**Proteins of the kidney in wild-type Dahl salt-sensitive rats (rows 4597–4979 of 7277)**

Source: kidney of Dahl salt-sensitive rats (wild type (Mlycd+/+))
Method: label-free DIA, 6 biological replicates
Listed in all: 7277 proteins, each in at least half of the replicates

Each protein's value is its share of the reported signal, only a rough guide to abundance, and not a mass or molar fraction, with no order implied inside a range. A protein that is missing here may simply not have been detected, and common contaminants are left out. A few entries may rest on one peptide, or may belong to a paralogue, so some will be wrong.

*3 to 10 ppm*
RIKEN cDNA 6430548M08 gene like (6430548M08Rikl) [D4A3C2]; A0A0G2JV59; A0A8I5ZTB8; A0A8I5ZXX6; A0A8I6AH33; A0A8I6AM23; A0A8I6APP3; A0A8I6AQL1; A0A8I6ASM9; Large ribosomal subunit protein eL28 (AABR07016623.1) [D3ZEI0]; Arylacetamide deacetylase (Aadac) [Q9QZH8]; Protein ABHD14A (Abhd14a) [Q5I0C4]; Alpha/beta hydrolase domain-containing protein 17A (Abhd17a) [Q5XIJ5]; Monoacylglycerol lipase ABHD6 (Abhd6) [Q5XI64]; ABI gene family member 3 (Abi3) [Q6AYC6]; Abraxas 2, BRISC complex subunit (Abraxas2) [D4A415]; Peroxisomal acyl-coenzyme A oxidase 2 (Acox2) [P97562]; AarF domain-containing protein kinase 1 (Adck1) [A0A8I5Y874]; Adhesion G protein-coupled receptor L2 (Adgrl2) [O88923]; ADP-dependent glucokinase (Adpgk) [G3V784]; A-kinase anchor protein 13 (Akap13) [F1M3G7]; A-kinase anchor protein 8 (Akap8) [Q63014]; Aldo-keto reductase family 1, member C12-like 1 (Akr1c12l1) [A2VD16]; 3-alpha-hydroxysteroid dehydrogenase (Akr1c9) [P23457]; Aldehyde dehydrogenase X, mitochondrial (Aldh1b1) [Q66HF8]; Mannosyltransferase (Alg9) [D3ZCW5]; Anaphase-promoting complex subunit 4 (Anapc4) [D3ZUB7]; Anaphase promoting complex subunit 7 (Anapc7) [D3ZIT4]; Ankyrin repeat and MYND domain-containing protein 2 (Ankmy2) [A0A0G2K8N6].
Ankyrin repeat domain-containing protein 16 (Ankrd16) [Q499M5]; Ankyrin repeat and SAM domain-containing protein 6 (Anks6) [P0C0T2]; Junctophilin (Ap1g2) [D3ZGW2]; Adaptor related protein complex 3 subunit sigma 2 (Ap3s2) [B0BNM6]; Amyloid beta A4 precursor protein-binding family B member 1-interacting protein (Apbb1ip) [D3ZDZ1]; Apolipoprotein C-III (Apoc3) [P06759]; Arf-GAP with Rho-GAP domain, ANK repeat and PH domain-containing protein 1 (Arap1) [A0A8I6AQA1]; Rho GTPase activating protein 25 (Arhgap25) [D3ZGL1]; Rho GTPase-activating protein 5 (Arhgap5) [A0A0G2K7N9]; Arf-GAP with SH3 domain, ANK repeat and PH domain-containing protein 1 (Asap1) [Q1AAU6]; Activating signal cointegrator 1 complex subunit 3 (Ascc3) [F1LPQ2]; Autophagy related 2A (Atg2a) [D3ZT64]; Cysteine protease ATG4B (Atg4b) [A0A0G2QC33]; Mitochondrial inner membrane protease ATP23 (Atp23) [M0R4I7]; B0BNH1; B2RZA5; Hexosyltransferase (B3galt6) [D3ZQC1]; B5DFJ7; BAG family molecular chaperone regulator 5 (Bag5) [Q5QJC9]; BAR/IMD domain-containing adapter protein 2-like 2 (Baiap2l2) [D4A901]; BRCA2 and CDKN1A interacting protein (Bccip) [D3ZB65]; B-cell lymphoma/leukemia 10 (Bcl10) [Q9QYN5]; Biogenesis of lysosome-related organelles complex 1 subunit 6 (Bloc1s6) [Q4V8A6]; receptor protein serine/threonine kinase (Bmpr2) [F1LQC5]; BLOC-1-related complex subunit 5 (Borcs5) [B1H257]; Bystin (Bysl) [Q80WL2]; eIF5-mimic protein 1 (Bzw2) [Q9WTT7]; Complement component C6 (C6) [Q811M5]; Guided entry of tail-anchored proteins factor CAMLG (Camlg) [Q6DGG9].
Calmodulin regulated spectrin-associated protein family, member 3 (Camsap3) [A0A8I6AFS8]; Carnosine N-methyltransferase (Carnmt1) [Q5BJZ6]; Caveolae-associated protein 3 (Cavin3) [Q9Z1H9]; Core-binding factor subunit beta (Cbfb) [Q66HA7]; Cyclin Y (Ccny) [A0A8I5ZU57]; T-cell surface glycoprotein CD4 (Cd4) [P05540]; CD44 antigen (Cd44) [P26051]; Codanin 1 (Cdan1) [D4A1U4]; Cell division cycle protein 23 homolog (Cdc23) [A0A8I6ANL9]; Serine/threonine-protein kinase MRCK alpha (Cdc42bpa) [O54874]; Cerebellar degeneration-related protein 2-like (Cdr2l) [D4ABP3]; CUGBP Elav-like family member 1 (Celf1) [Q4QQT3]; Complement factor D (Cfd) [P32038]; Craniofacial development protein 1 (Cfdp1) [Q75UQ2]; Charged multivesicular body protein 5 (Chmp5) [Q4QQV8]; Charged multivesicular body protein 6 (Chmp6) [D3ZDR2]; Probable cytosolic iron-sulfur protein assembly protein CIAO1 (Ciao1) [Q5M7T1]; Claudin domain containing 1 (Cldnd1) [G3V674]; C-type lectin domain family 2 member D11 (Clec2d11) [Q0H8B9]; CAP-Gly domain-containing linker protein 2 (Clip2) [O55156]; Polyribonucleotide 5'-hydroxyl-kinase Clp1 (Clp1) [Q5PQL4]; Conserved oligomeric Golgi complex subunit 2 (Cog2) [D3ZT01]; Collagen alpha-1(XIV) chain (Col14a1) [D3ZZT9]; Cytochrome c oxidase copper chaperone COX11 (Cox11) [D3ZNJ0]; Carbamoyl-phosphate synthase [ammonia], mitochondrial (Cps1) [P07756]; Carnitine O-palmitoyltransferase 1, muscle isoform (Cpt1b) [Q63704]; Protein cereblon (Crbn) [Q56AP7]; Crooked neck-like protein 1 (Crnkl1) [P63155]; Cleavage stimulation factor subunit 1 (Cstf1) [Q5BJQ6].
RNA polymerase II subunit A C-terminal domain phosphatase (Ctdp1) [A0A0G2K0J7]; CTP synthase (Ctps1) [F7F0L0]; unspecific monooxygenase (Cyp2t1) [E9PSZ7]; D3ZKQ0; D4A4P4; D4A7W3; DCN1-like protein 5 (Dcun1d5) [Q5PPL2]; RNA helicase (Ddx50) [A0A8I6AUH3]; Desumoylating isopeptidase 1 (Desi1) [Q4KM30]; Diacylglycerol O-acyltransferase 1 (Dgat1) [Q9ERM3]; RNA helicase (Dhx38) [D4A321]; Disco-interacting protein 2 homolog B (Dip2b) [A0A0G2JY22]; Disks large homolog 3 (Dlg3) [Q62936]; DnaJ heat shock protein family (Hsp40) member C9 (Dnajc9) [A0A8I5ZVX9]; Dynamin-3 (Dnm3) [Q08877]; diphthine methyl ester synthase (Dph5) [Q569A7]; Dr1-associated corepressor (Drap1) [A0JPP1]; Dymeclin (Dym) [B4F766]; 3-beta-hydroxysteroid-Delta(8),Delta(7)-isomerase (Ebp) [Q9JJ46]; Endothelin-converting enzyme 1 (Ece1) [P42893]; Receptor protein-tyrosine kinase (Egfr) [G3V6K6]; Egl nine homolog 1 (Egln1) [P59722]; EH domain binding protein 1-like 1 (Ehbp1l1) [A0A8I5ZY32]; Eukaryotic translation initiation factor 2D (Eif2d) [Q5PPG7]; Eukaryotic translation initiation factor 3 subunit M (Eif3m) [D3ZAZ0]; Elongin-A (Eloa) [Q63187]; Ig-like domain-containing protein (ENSRNOG00000065040) [A0A8I6A7R6]; Carboxylic ester hydrolase (ENSRNOG00000066994) [F1LQJ4]; DNA 5'-3' helicase (Ercc2) [D3ZEG9].
Epithelial splicing regulatory protein 2 (Esrp2) [B2RYJ8]; Exosome complex component RRP41 (Exosc4) [D4A4Y0]; Tissue factor (F3) [P42533]; F7EYG9; F7FDQ5; 40-kDa huntingtin-associated protein (F8a1) [M0RDU0]; Coagulation factor IX (F9) [P16296]; Family with sequence similarity 83, member G (Fam83g) [D3ZN30]; F-box only protein 3 (Fbxo3) [D4ABP9]; Ficolin-1 (Fcn1) [Q9WTS8]; Squalene synthase (Fdft1) [Q02769]; FYVE, RhoGEF and PH domain-containing protein 4 (Fgd4) [O88387]; FHF complex subunit HOOK interacting protein 1A (Fhip1a) [A0A8I6GM32]; FGF1 intracellular binding protein (Fibp) [A0A8J8Y8E0]; G3V965; N-acetylgalactosaminyltransferase 7 (Galnt7) [Q9R0C5]; Glutaredoxin-2, mitochondrial (Glrx2) [Q6AXW1]; Golgi integral membrane protein 4 (Golim4) [Q5BJK8]; Golgi reassembly-stacking protein 1 (Gorasp1) [O35254]; G patch domain-containing protein 11 (Gpatch11) [F1LV52]; Glycerophosphocholine phosphodiesterase GPCPD1 (Gpcpd1) [Q80VJ4]; G protein-coupled receptor 89B (Gpr89b) [A0A8I6AU33]; Growth factor receptor-bound protein 10 (Grb10) [P0CE43]; Glutamate-rich WD repeat-containing protein 1 (Grwd1) [Q5XI13]; Granzyme M (Gzmm) [Q03238]; Intracellular hyaluronan-binding protein 4 (Habp4) [A1L1K8]; Haloacid dehalogenase-like hydrolase domain-containing protein 2 (Hdhd2) [Q6AYR6]; HECT and RLD domain containing E3 ubiquitin protein ligase family member 1 (Herc1) [A0A0G2JTT6]; Homer protein homolog 2 (Homer2) [O88801].
Hook microtubule-tethering protein 2 (Hook2) [E9PTX3]; Protein Red (Ik) [Q66HG8]; Pro-interleukin-16 (Il16) [D4A4I9]; Interleukin-6 receptor subunit beta (Il6st) [P40190]; Phosphatidylinositol 3,4,5-trisphosphate 5-phosphatase 2 (Inppl1) [Q9WVR3]; Insulin receptor (Insr) [P15127]; Integrator complex subunit 11 (Ints11) [Q3MHC2]; Integrator complex subunit 13 (Ints13) [D4A6N9]; Insulin receptor substrate 2 (Irs2) [F1MAL5]; Pre-mRNA-splicing factor ISY1 homolog (Isy1) [Q6AYB3]; Junctional adhesion molecule B (Jam2) [Q3MHC0]; Histone acetyltransferase KAT7 (Kat7) [Q810T5]; Katanin p80 WD40 repeat-containing subunit B1 (Katnb1) [A0A0G2JX20]; Katanin interacting protein (Katnip) [F1LX85]; Potassium channel tetramerisation domain containing 12b (Kctd12b) [A0A8I6A7D3]; Kinesin-associated protein 3 (Kifap3) [A0A8I5ZXB9]; Kelch domain containing 4 (Klhdc4) [D3ZU48]; Kelch-like protein 25 (Klhl25) [Q4KLM4]; Laminin subunit gamma 3 (Lamc3) [A0A0G2K023]; Galectin-5 (Lgals5/Lgals9) [P47967]; Hormone-sensitive lipase (Lipe) [P15304]; RING-type E3 ubiquitin-protein ligase PPIL2 (LOC134479414) [A0A8I5Y218]; protein-lysine 6-oxidase (Loxl1) [Q5FWS5]; Lysophospholipid acyltransferase 5 (Lpcat3) [Q5FVN0]; Lysophosphatidylglycerol acyltransferase 1 (Lpgat1) [F1LTX8]; Leucine rich repeats and calponin homology domain containing 4 (Lrch4) [E9PSW6]; Leucine zipper protein 1 (Luzp1) [Q9ESV1]; M0R5F1; Membrane-associated guanylate kinase, WW and PDZ domain-containing protein 2 (Magi2) [O88382].
Endoplasmic reticulum mannosyl-oligosaccharide 1,2-alpha-mannosidase (Man1b1) [B2GUY0]; Microtubule-associated protein 6 (Map6) [Q63560]; non-specific serine/threonine protein kinase (Mapkapk2) [Q80ZF4]; E3 ubiquitin-protein ligase MARCHF5 (Marchf5) [F7FGS9]; Protein max (Max) [P52164]; DNA replication licensing factor MCM2 (Mcm2) [D3ZP96]; tRNA (guanine-N(7)-)-methyltransferase (Mettl1) [M0R637]; U6 small nuclear RNA (adenine-(43)-N(6))-methyltransferase (Mettl16) [A0A8I5ZQX2]; Microfibrillar-associated protein 1A like 1 (Mfap1al1) [A0A8I5ZMN0]; MICAL-like protein 1 (Micall1) [D3ZQL6]; Calcium uptake protein 1, mitochondrial (Micu1) [Q6P6Q9]; Calcium uptake protein 3, mitochondrial (Micu3) [A0A8I6A2H6]; E3 ubiquitin-protein ligase makorin-2 (Mkrn2) [Q5XI23]; MMS19 nucleotide excision repair protein (Mms19) [M0R6T4]; MAGUK p55 subfamily member 7 (Mpp7) [Q5U2Y3]; Large ribosomal subunit protein uL23m (Mrpl23) [Q63750]; Methylsterol monooxygenase 1 (Msmo1) [O35532]; Monofunctional C1-tetrahydrofolate synthase, mitochondrial (Mthfd1l) [B2GUZ3]; Translation initiation factor IF-2, mitochondrial (Mtif2) [Q68FQ5]; Phosphatidylinositol-3,5-bisphosphate 3-phosphatase MTMR6 (Mtmr6) [A0A0G2JXT6]; 5-taurinomethyluridine-[tRNA] synthase subunit MTO1, mitochondrial (Mto1) [F1LYH3]; Microtubule-associated tumor suppressor 1 homolog (Mtus1) [Q6IMY1]; Lipocalin/cytosolic fatty-acid binding domain-containing protein (Mup4-ps8) [A0A096MKC6]; Matrix remodeling associated 7 (Mxra7) [M0RA39]; Myosin IG (Myo1g) [A0A0G2K6E3]; NAD kinase (Nadk) [A0A8I6AFT7]; Nuclear receptor co-repressor 2 (Ncor2) [A0A0G2JU91]; Nebulette (Nebl) [D4A164]; Nectin-1 (Nectin1) [F1LNP8].
NIMA-related kinase 3 (Nek3) [D3ZTD6]; Serine/threonine-protein kinase Nek8 (Nek8) [D3ZGQ5]; Nuclear factor 1 A-type (Nfia) [P09414]; NHERF family PDZ scaffold protein 4 (Nherf4) [A0A8I6GHV2]; Ninjurin-1 (Ninj1) [P70617]; Nipped-B protein (Nipbl) [A0A8I6AXR8]; Nucleoside diphosphate kinase 6 (Nme6) [O88426]; NOP14 nucleolar protein (Nop14) [A0A0G2K0Z9]; NOP9 nucleolar protein (Nop9) [D3ZKI9]; Carboxyl-terminal PDZ ligand of neuronal nitric oxide synthase protein (Nos1ap) [O54960]; NPC intracellular cholesterol transporter 1 (Npc1) [G3V7K5]; NOP2/Sun RNA methyltransferase 6 (Nsun6) [B1WC69]; Cytosolic Fe-S cluster assembly factor NUBP2 (Nubp2) [Q68FS1]; Nuclear FMR1 interacting protein 2 (Nufip2) [A0A8I5ZQZ1]; Metalloendopeptidase OMA1, mitochondrial (Oma1) [D3ZS74]; Peptidylglycine alpha-amidating monooxygenase (Pam) [P14925]; Presequence translocase associated motor 16 (Pam16) [D3ZZV1]; Uncharacterized protein (Pcif1) [D4A417]; Myomegalin (Pde4dip) [Q9WUJ3]; Phosphodiesterase (Pde8a) [Q76KC6]; PDZ and LIM domain protein 2 (Pdlim2) [Q6AYD6]; PDZ domain-containing protein 8 (Pdzd8) [D3ZXY2]; Proline-, glutamic acid- and leucine-rich protein 1 (Pelp1) [Q56B11]; Peroxisome biogenesis factor 10 (Pex10) [D3ZC81]; Peroxisomal membrane protein PEX14 (Pex14) [Q642G4]; Geranylgeranyl transferase type-1 subunit beta (Pggt1b) [P53610]; Peptidoglycan recognition protein 2 (Pglyrp2) [M0R485]; Lysine-specific demethylase PHF2 (Phf2) [A0A8I5ZVJ1]; Phosphorylase b kinase gamma catalytic chain, liver/testis isoform (Phkg2) [P31325].
Phosphatidylserine decarboxylase proenzyme, mitochondrial (Pisd) [D3ZAW2]; Cytosolic phospholipase A2 (Pla2g4a) [P50393]; Phospholipase A and acyltransferase 3 (Plaat3) [P53817]; Placenta-expressed transcript 1 protein (Plet1) [Q5HZW7]; Pleiotropic regulator 1 (Plrg1) [Q9WUC8]; Plexin domain containing 2 (Plxdc2) [F7EUH5]; Plexin-D1 (Plxnd1) [D4AA77]; DNA-directed RNA polymerase I subunit RPA1 (Polr1a) [O54889]; POP1 homolog, ribonuclease P/MRP subunit (Pop1) [D4AE75]; Peptidyl-prolyl cis-trans isomerase (Ppial4g) [M0RCZ9]; Peptidyl-prolyl cis-trans isomerase G (Ppig) [O55035]; Protein phosphatase 1 regulatory subunit 1A (Ppp1r1a) [P19103]; Serine/threonine-protein phosphatase 2B catalytic subunit beta isoform (Ppp3cb) [P20651]; Serine/threonine-protein phosphatase 4 regulatory subunit 1 (Ppp4r1) [Q8VI02]; Palmitoyl-protein thioesterase 1 (Ppt1) [P45479]; Lysosomal thioesterase PPT2 (Ppt2) [O70489]; Peptidylprolyl isomerase domain and WD repeat-containing protein 1 (Ppwd1) [D3ZVP6]; DNA-dependent protein kinase catalytic subunit (Prkdc) [D3ZTN0]; cGMP-dependent protein kinase (Prkg1) [A0A8I6A9E8]; cGMP-dependent protein kinase 2 (Prkg2) [Q64595]; Vitamin K-dependent protein C (Proc) [P31394]; Pre-mRNA processing factor 3 (Prpf3) [A0A0G2JTI7]; Phosphoribosyl pyrophosphate synthase-associated protein 1 (Prpsap1) [Q63468]; Protein PRRC1 (Prrc1) [Q3T1I4]; Prostasin (Prss8) [Q9ES87]; Prostaglandin F2 receptor negative regulator (Ptgfrn) [Q62786]; Tyrosine-protein phosphatase non-receptor type 2 (Ptpn2) [P35233]; PX domain-containing protein kinase-like protein (Pxk) [Q4FZZ1]; Q3B7V0.
UPF0415 protein C7orf25 homolog (Q5M888); Q6YDN8; Q9Z1K2; Ras-related protein Rab-11A (Rab11a) [P62494]; Prenylated Rab acceptor protein 1 (Rabac1) [O35394]; Rab9 effector protein with kelch motifs (Rabepk) [Q4V8F4]; Ran-binding protein 3 (Ranbp3) [A0A8I5ZVI9]; RAN binding protein 9 (Ranbp9) [A0A8I5Y176]; Ras GTPase-activating protein 3 (Rasa3) [Q9QYJ2]; RNA binding motif protein 27 (Rbm27) [A0A8I5ZS16]; RNA binding motif protein 28 (Rbm28) [D4A5K7]; RNA-binding protein 42 (Rbm42) [Q6AXT7]; Regulator of cell cycle RGCC (Rgcc) [Q9Z2P4]; BPTF-associated chromatin complex component 1 (Rnasek) [A0A8I5ZM61]; RNA polymerase II-associated protein 3 (Rpap3) [Q68FQ7]; Ribosomal protein L7-like 1 (Rpl7l1) [D4A1K2]; Pseudouridylate synthase RPUSD4, mitochondrial (Rpusd4) [Q4QQT0]; SAP30 binding protein (Sap30bp) [B5DFL5]; SAM and SH3 domain containing 1 (Sash1) [A0A8I6GLI1]; Short coiled-coil protein (Scoc) [Q5RJZ6]; UBL fusion protein SDE2 (Sde2) [Q5BJN8]; Protein sel-1 homolog 1 (Sel1l) [Q80Z70]; Selenoprotein S (Selenos) [Q8VHV8]; Sestrin 2 (Sesn2) [B2GUV6]; [histone H3]-lysine(4) N-methyltransferase (Setd1a) [A0A0G2K6T6]; N-lysine methyltransferase SETD6 (Setd6) [D3ZSK5]; N-sulfoglucosamine sulfohydrolase (Sgsh) [A0A8I5ZZ84]; Solute carrier family 12 member 4 (Slc12a4) [Q63632]; Monocarboxylate transporter 12 (Slc16a12) [D4A734].
Mitochondrial thiamine pyrophosphate carrier (Slc25a19) [Q6AYL0]; Solute carrier family 2 member 9 (Slc2a9) [A0A8I6AVN8]; Solute carrier family 35, member F2 (Slc35f2) [A0A0G2JTZ7]; Zinc transporter SLC39A7 (Slc39a7) [Q6MGB4]; Solute carrier organic anion transporter family member 1A3 (Slco1a3) [P70502]; SWI/SNF related, matrix associated, actin dependent regulator of chromatin, subfamily c, member 1 (Smarcc1) [A0A8I6AMA8]; Survival of motor neuron-related-splicing factor 30 (Smndc1) [Q4QQU6]; Acid sphingomyelinase-like phosphodiesterase (Smpdl3b) [Q4V7D9]; Histone-lysine N-methyltransferase SMYD3 (Smyd3) [Q4V8B9]; Sorting nexin 13 (Snx13) [A0A0G2JUH8]; Sorting nexin-15 (Snx15) [Q4V896]; Sorting nexin-16 (Snx16) [P57769]; Sterol O-acyltransferase 1 (Soat1) [O70536]; SP100 nuclear antigen (Sp100) [A0A8I6GKN6]; Spermatogenesis associated 16 (Spata16) [D4A260]; Spectrin beta chain (Sptb) [A0A8I6AWM3]; SLIT-ROBO Rho GTPase-activating protein 2 (Srgap2) [D4A208]; SRSF protein kinase 1 (Srpk1) [Q4KLN3]; Serine and arginine rich splicing factor 11 (Srsf11) [A0A0G2QC38]; Cohesin subunit SA (Stag2) [D3ZXT2]; Signal transducing adaptor molecule (Stam) [B5DF55]; Signal transducing adaptor family member 1 (Stap1) [Q5BK11]; CST complex subunit STN1 (Stn1) [Q6AYD2]; Syntaxin-12 (Stx12) [G3V7P1]; Syntaxin binding protein 6 (Stxbp6) [A0A8I5ZLL4]; Supervillin (Svil) [A0A8I6GFU3]; Pre-mRNA-splicing factor SYF2 (Syf2) [Q4QRB2]; Tyrosine-protein kinase SYK (Syk) [Q64725]; Spectrin repeat containing nuclear envelope protein 1 (Syne1) [A0A8I5ZJB9].
Transcription initiation factor TFIID subunit 2 (Taf2) [F1LNY6]; Transcription initiation factor TFIID subunit 6 (Taf6) [Q63801]; Protein TANC2 (Tanc2) [F1LTE0]; Serine/threonine-protein kinase TAO1 (Taok1) [O88664]; TBC1 domain family, member 10b (Tbc1d10b) [D3ZSY8]; TBC1 domain family, member 2B (Tbc1d2b) [A0A8I6ALB6]; Tubulin-specific chaperone cofactor E-like protein (Tbcel) [Q5PQJ7]; TRPM8 channel associated factor 2C (Tcaf2c) [M0RBL7]; Transcription elongation factor (Tcea3) [F7EY03]; Tudor domain-containing protein 7 (Tdrd7) [Q9R1R4]; Tectonin beta-propeller repeat-containing protein 1 (Tecpr1) [Q3ZBA0]; Transcription elongation factor, mitochondrial (Tefm) [Q4KM51]; Telomeric repeat-binding factor (Terf2) [D3ZJF7]; Testin (Tes) [Q2LAP6]; Protein THEM6 (Them6) [Q5XIE1]; Mitochondrial import inner membrane translocase subunit Tim10 (Timm10) [P62074]; Mitochondrial import inner membrane translocase subunit Tim17-A (Timm17a) [O35092]; Tight junction associated protein 1 (Tjap1) [A0A8I6GDP5]; Calcium load-activated calcium channel (Tmco1) [Q5I0H4]; Transmembrane and coiled-coil domain-containing protein 4 (Tmco4) [Q499U8]; Transmembrane protein 63B (Tmem63b) [A0A8I6GGL9]; Transmembrane and immunoglobulin domain containing 1 (Tmigd1) [D3ZD96]; Transmembrane and ubiquitin-like domain-containing protein 1 (Tmub1) [Q53AQ4]; Torsin-1A (Tor1a) [Q68G38]; Tripeptidyl-peptidase 1 (Tpp1) [Q9EQV6]; Tubulin polymerization-promoting protein (Tppp) [D3ZQL7]; Taperin (Tprn) [Q5XHX2]; TraB domain containing (Trabd) [D3ZML4]; E3 ubiquitin-protein ligase TRIM32 (Trim32) [Q66H79].
Triple functional domain protein (Trio) [F1M0Z1]; Thyroid hormone receptor interactor 6 (Trip6) [B1WC42]; tRNA (guanine(26)-N(2))-dimethyltransferase (Trmt1) [A0A140UHW6]; Transformation/transcription domain-associated protein (Trrap) [A0A8I6GLC1]; tRNA-splicing endonuclease subunit Sen34 (Tsen34) [Q5XIB7]; Tetratricopeptide repeat domain 4 (Ttc4) [A0A140UHY1]; Tetratricopeptide repeat domain 7B (Ttc7b) [A0A0G2JXJ6]; Tubby-like protein (Tulp3) [F1M656]; Taxilin alpha (Txlna) [B2GV14]; Thioredoxin domain-containing protein 15 (Txndc15) [Q5BJT4]; UDP-N-acetylglucosamine pyrophosphorylase 1 (Uap1) [D3ZF39]; Ubiquitin-like modifier activating enzyme 7 (Uba7) [A0A0G2K735]; E2 ubiquitin-conjugating enzyme (Ube2q1) [B2GV55]; E3 ubiquitin-protein ligase (Ubr3) [D4A7F0]; Ubiquitin carboxyl-terminal hydrolase isozyme L1 (Uchl1) [Q00981]; UEV and lactate/malate dehyrogenase domains (Uevld) [A0A8I6ALM7]; UPF2, regulator of nonsense mediated mRNA decay (Upf2) [A0A0U1RRS6]; UPF3B, regulator of nonsense mediated mRNA decay (Upf3b) [A0A0U1RRP3]; Ubiquinol-cytochrome c reductase complex assembly factor 4 (Uqcc4) [D4ACY1]; Ubiquitin carboxyl-terminal hydrolase 12 (Usp12/Usp46) [D0RB01]; Ubiquitin carboxyl-terminal hydrolase 16 (Usp16) [Q2KJ09]; Ubiquitin carboxyl-terminal hydrolase 25 (Usp25) [A0A8I5ZPF8]; Integral membrane transport protein UST5r (Ust5r) [Q4KM07]; Vitamin D3 receptor (Vdr) [P13053]; WW domain-binding protein 11 (Wbp11) [Q5PQQ2]; WD repeat-containing protein 44 (Wdr44) [Q9R037]; WW and C2 domain containing 1 (Wwc1) [F1M6U0]; XIAP associated factor 1 (Xaf1) [A0A8I5ZLW0]; YLP motif-containing protein 1 (Ylpm1) [P0CB49].
3'-5' RNA helicase YTHDC2 (Ythdc2) [A0A8I5ZKH1]; YTH domain-containing family protein (Ythdf1) [F7F2Q6]; YTH domain-containing family protein (Ythdf2) [A0A8I6ABJ9]; Zinc finger CCCH-type containing 4 (Zc3h4) [D3ZVW3]; Zc3hc1 protein (Zc3hc1) [B2RYM6]; Centromere/kinetochore protein zw10 homolog (Zw10) [Q4V8C2].